Caskin-1 (CASKIN1) in Homo sapiens [Q8WXD9]

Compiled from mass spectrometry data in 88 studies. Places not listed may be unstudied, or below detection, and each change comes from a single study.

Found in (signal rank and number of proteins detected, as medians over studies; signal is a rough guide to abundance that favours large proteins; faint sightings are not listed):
* prefrontal cortex — rank 400 of 8500 (1 study)
* premotor cortex — rank 370 of 3700 (1 study)
* iPSC-derived cortical neurons — rank 620 of 4600 (1 study)
* hippocampus — rank 600 of 4200 (3 studies, 550 to 1100)
* entorhinal cortex — rank 760 of 4800 (1 study)
* white matter — rank 810 of 4100 (2 studies, 750 to 880)
* perirhinal cortex — rank 910 of 4900 (1 study)
* cerebral cortex — rank 990 of 5500 (5 studies, 680 to 3200)
* motor cortex — rank 770 of 3000 (1 study)
* sensorimotor cortex — rank 840 of 3200 (1 study)
* middle temporal gyrus — rank 850 of 3200 (1 study)
* CA1 region of hippocampus — rank 1100 of 5300 (1 study)
* temporal cortex — rank 1100 of 4800 (2 studies, 900 to 1300)
* hippocampal graft (Homo sapiens with Mus musculus) — rank 1500 of 7600 (1 study)
* frontal cortex — rank 1200 of 3700 (5 studies, 690 to 2800)
* brain — rank 1400 of 4700 (5 studies, 1300 to 2700)
* substantia nigra — rank 1500 of 4800 (3 studies, 410 to 2600)
* temporal lobe — rank 1400 of 3800 (1 study)
* occipital cortex — rank 1400 of 3800 (1 study)
* dorsolateral prefrontal cortex — rank 1200 of 2800 (1 study)
* parietal cortex — rank 1400 of 3700 (1 study)
* olfactory bulb — rank 1300 of 2700 (1 study)
* cerebellum — rank 1500 of 3500 (4 studies, 1100 to 1900)
* cortical organoids — rank 2100 of 6100 (1 study)
* amygdala — rank 1100 of 1700 (1 study)
* cerebral organoids — rank 2300 of 6100 (3 studies, 1800 to 5400)
* dentate gyrus — rank 2200 of 4900 (1 study)
* medulla oblongata — rank 1800 of 2900 (1 study)
* LGG275 astrocytoma cells — rank 2500 of 5300 (1 study)
* glioblastoma tumor — rank 2000 of 3100 (1 study)
* brainstem — rank 2300 of 4000 (1 study)
* induced neurons — rank 3300 of 8000 (2 studies, 2900 to 3800)
* Purkinje cells — rank 2300 of 3400 (1 study)
* pheochromocytoma cells — rank 2400 of 3600 (1 study)
* anterior lens capsule — rank 3200 of 5500 (1 study)
* iPSC-derived dopaminergic neurons — rank 4100 of 8800 (1 study)
* D283 Med cells — rank 4400 of 9600 (1 study)
* iPSC-derived retinal pigment epithelium — rank 3900 of 7600 (1 study)
* iPSC-derived neurons — rank 4100 of 6900 (3 studies, 3200 to 4500)
* midbrain organoids — rank 4100 of 6300 (1 study)
* iPSC-derived cardiomyocytes — rank 5400 of 11000 (1 study)
* iPSC-derived neuronal cells — rank 4700 of 7600 (1 study)
* MAST109 cells — rank 5000 of 8700 (1 study)
* iPSC-derived neural cells — rank 5000 of 8300 (1 study)
* KCNR cells — rank 5200 of 8700 (1 study)
* OPM-2 cells — rank 5200 of 8100 (1 study)
* MV4-11 cells — rank 4900 of 7400 (1 study)
* SH-SY5Y cells — rank 5400 of 8700 (1 study)
* HEK293T cells — rank 5500 of 8800 (2 studies, 4300 to 6700)
* Flp-In T-REx 293 cells — rank 5400 of 8300 (1 study)
* Mast97 cells — rank 5500 of 8700 (1 study)
* Merkel cell carcinoma xenograft tumor (Homo sapiens with Mus musculus) — rank 6800 of 11000 (1 study)

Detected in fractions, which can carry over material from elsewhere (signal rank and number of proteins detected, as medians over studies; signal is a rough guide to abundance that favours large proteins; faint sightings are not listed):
* angular gyrus, sarkosyl-insoluble fraction — rank 56 of 7500 (1 study)
* cerebral cortex, synaptosomes — rank 110 of 840 (1 study)
* cerebral cortex, synaptoneurosomes — rank 340 of 5400 (1 study)
* brain, sarkosyl-insoluble fraction — rank 300 of 2500 (1 study)
* cerebral cortex, insoluble fraction — rank 220 of 1200 (1 study)
* hippocampus, extracellular vesicles — rank 250 of 870 (1 study)
* hippocampus, lysis buffer extract — rank 710 of 4300 (1 study)
* hippocampus, RIPA buffer extract — rank 800 of 4200 (1 study)
* frontal cortex, sarkosyl-insoluble fraction — rank 590 of 2100 (1 study)
* spinal cord, synaptoneurosomes — rank 1000 of 5500 (1 study)

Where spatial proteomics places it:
* cytosol, including cytoskeleton — HCC827 cells, NCI-H322 cells
* nucleus (UniProt gives cytoplasm) — HEK293 cells
* plasma membrane (UniProt gives cytoplasm) — iNeurons

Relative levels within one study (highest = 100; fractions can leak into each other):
* LCC2 cells 100, SK-BR-3 cells 86, MCF7 cells 76, HCC1187 cells 59, down to HCC70 cells 41
* MCF7 cells 100, CAL-51 cells 92, HCC1419 cells 80, MDA-MB-157 cells 64, down to BT-20 cells 21
* fractions of neural stem cells: nucleus 100, whole 32, cytosol 10

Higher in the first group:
* 10-week cortical organoids differentiated from human induced pluripotent stem cells vs human induced pluripotent stem cells (UCLiOO017-A-1 line) | cortical organoids (IDMA medium) vs undifferentiated iPSCs | quantified only in IDMA organoid (n=3)
* 10-week cortical organoids differentiated from human induced pluripotent stem cells vs human induced pluripotent stem cells (UCLiOO017-A-1 line) | cortical organoids (BrainPhys medium) vs undifferentiated iPSCs | quantified only in BrainPhys organoid (n=3)
* human iPSC-derived cells carrying doxycycline-inducible NGN2, cultured feeder-free | day 7 of neuronal induction vs undifferentiated iPSCs | 3.2x (n=3)
* human iPSC-derived cells carrying doxycycline-inducible NGN2, cultured feeder-free | day 14 of neuronal induction vs undifferentiated iPSCs | 6.6x (n=3)
* human KOLF2.1J iPSCs differentiated into neurons in culture | day 7 of neuronal differentiation vs undifferentiated iPSCs | 4.6x (n=5)
* human KOLF2.1J iPSCs differentiated into neurons in culture | day 10 of neuronal differentiation vs undifferentiated iPSCs | 9.4x (n=5)
* human KOLF2.1J iPSCs differentiated into neurons in culture | day 14 of neuronal differentiation vs undifferentiated iPSCs | 14x (n=5)
* human KOLF2.1J iPSCs differentiated into neurons in culture | day 21 of neuronal differentiation vs undifferentiated iPSCs | 23x (n=5)
* human KOLF2.1J iPSCs differentiated into neurons in culture | day 28 of neuronal differentiation vs undifferentiated iPSCs | 27x (n=5)
* human LUHMES cells differentiated towards neurons in culture | day 15 of differentiation vs day 0, wild type | quantified only in WT day 15 (n=3)

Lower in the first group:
* adrenal gland tissue from children | adrenocortical tumour vs normal adrenal tissue | 3.7x (n=32)
* left ventricular myocardium of adult women | non-peripartum cardiomyopathy vs healthy donors | 2.2x (n=4)
* human induced pluripotent stem cells 201B7 vs human dermal fibroblasts HDF1388 in culture | iPSC 201B7 vs parental dermal fibroblasts | quantified only in Fibroblasts (n=3)
* human induced pluripotent stem cell-derived retinal pigment epithelium monolayers | 48 h after enzymatic dissociation vs undissociated monolayer | 1.3x (n=3)
* retinoic acid-differentiated human SH-SY5Y neuroblastoma cells | BCH-HSP-C01 vs DMSO vehicle, in AP4B1 knockout cells | quantified only in KO DMSO (n=6)

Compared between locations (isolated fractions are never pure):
* human neural stem cells | nucleus vs whole cell input | 2.8x higher (n=4)
* human neural stem cells | nucleus vs cytosol | 9.2x higher (n=4)
* laser-microdissected formalin-fixed post-mortem human brain tissue | white matter vs cortex in control brain | 6.5x lower (n=3)

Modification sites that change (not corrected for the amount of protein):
* S1034 phosphorylation (Q8WXD9): human BT-474 cells | 10% serum (10 min) vs untreated | 3.1x lower (n=4)
* S1242 phosphorylation (Q8WXD9): human pluripotent stem cells differentiating into cerebral organoids | 8 days vs 0 min of differentiation | 1.7x higher (n=4)
* S1257 phosphorylation (Q8WXD9): human pluripotent stem cells differentiating into cerebral organoids | 4 days vs 0 min of differentiation | 1.6x higher (n=4)
* S1257 phosphorylation (Q8WXD9): human pluripotent stem cells differentiating into cerebral organoids | 8 days vs 0 min of differentiation | 1.7x higher (n=4)
* S724 phosphorylation (Q8WXD9): human BT-474 cells | 10% serum (10 min) vs untreated | 2.1x lower (n=4)
* S755 phosphorylation (Q8WXD9): human MCF7 breast cancer cells | long-term estrogen-deprived (LTED) vs parental, both serum-starved and unstimulated | 9.9x higher (n=3)
* S755 phosphorylation (Q8WXD9): human MCF7 breast cancer cells | tamoxifen-resistant (TAMR) vs parental, both serum-starved and unstimulated | 15x higher (n=3)
* S787 phosphorylation (Q8WXD9): human pluripotent stem cells differentiating into cerebral organoids | 4 days vs 0 min of differentiation | 1.7x higher (n=4)
* S787 phosphorylation (Q8WXD9): human pluripotent stem cells differentiating into cerebral organoids | 8 days vs 0 min of differentiation | 1.7x higher (n=4)
* S826 phosphorylation (Q8WXD9): human D425 medulloblastoma cells | bFGF (50 ng/ml, 5 min) vs PBS, both with DMSO pretreatment | 1.4x higher (n=3)
* S826 phosphorylation (Q8WXD9): human D425 medulloblastoma cells | bFGF (50 ng/ml, 5 min) vs PBS, both with Prostetin pretreatment | 1.7x higher (n=3)
* S882 phosphorylation (Q8WXD9): human pluripotent stem cells differentiating into cerebral organoids | 8 days vs 0 min of differentiation | 1.9x higher (n=4)
* S987 phosphorylation (Q8WXD9): human hepatocellular carcinoma cells, phosphopeptide-enriched | glucagon vs vehicle | quantified only in glucagon (n=4)
* T1065 and/or S1067 phosphorylation (Q8WXD9): human SH-SY5Y neuroblastoma cells, serum-starved for 4 h | 1Ins analog (10 nM, 15 min) vs unstimulated | quantified only in 1Ins analog (n=6)
* T1123 phosphorylation (Q8WXD9): human pluripotent stem cells differentiating into cerebral organoids | 4 days vs 0 min of differentiation | 1.3x higher (n=4)
* T1123 phosphorylation (Q8WXD9): human pluripotent stem cells differentiating into cerebral organoids | 8 days vs 0 min of differentiation | 1.9x higher (n=4)
* T640 phosphorylation (Q8WXD9): human ML-1 cells | 10% serum (10 min) vs untreated | 3.1x higher (n=4)